== GNL1, Guanine nucleotide-binding protein-like 1, Macaca fascicularis ==

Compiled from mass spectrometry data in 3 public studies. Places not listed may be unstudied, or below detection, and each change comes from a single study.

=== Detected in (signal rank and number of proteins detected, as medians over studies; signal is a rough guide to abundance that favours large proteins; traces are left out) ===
  cerebral cortex: rank 1000 of 5300 (1 study)
  spinal cord: rank 1200 of 5200 (1 study)
  liver: rank 2300 of 4300 (1 study)

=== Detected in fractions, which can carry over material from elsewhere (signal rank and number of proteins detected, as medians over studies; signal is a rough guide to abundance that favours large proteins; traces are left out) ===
  cerebral cortex, synaptosomes: rank 1900 of 7900 (1 study)